Caenorhabditis elegans suox-1, SUlfite OXidase

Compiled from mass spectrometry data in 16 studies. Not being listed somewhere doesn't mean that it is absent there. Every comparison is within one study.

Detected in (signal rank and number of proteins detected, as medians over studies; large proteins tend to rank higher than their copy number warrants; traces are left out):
  dauer larva — no. 1500 of 3100 (1 study)
  whole animal — no. 2100 of 5500 (2 studies, 2100 to 2200)
  larva — no. 1700 of 3300 (1 study)
  whole body — no. 2200 of 5100 (4 studies, 2000 to 3100)
  whole organism — no. 2200 of 4800 (4 studies, 1700 to 2400)
  young adult — no. 2400 of 5200 (2 studies, 1600 to 3100)

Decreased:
  whole L1 larvae of Caenorhabditis elegans (wild type N2); UV-B (60 mJ/cm2, 6 h) vs mock treatment: 1.7x (n=5)
  whole L1 larvae of Caenorhabditis elegans lin-52(n771) mutants; UV-B (60 mJ/cm2, 6 h) vs mock treatment: 1.6x (n=5)
  insoluble protein aggregates from Caenorhabditis elegans; day 6 vs day 0, wild type: 1.6x (n=3)
  whole adult C. elegans worms; day 15 vs day 1 of adulthood, wild type: 1.6x (n=4)

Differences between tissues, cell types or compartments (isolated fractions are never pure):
  Caenorhabditis elegans; gonad vs intestine, tissue pooled from five worms: quantified only in intestine, 5 worms (n=4)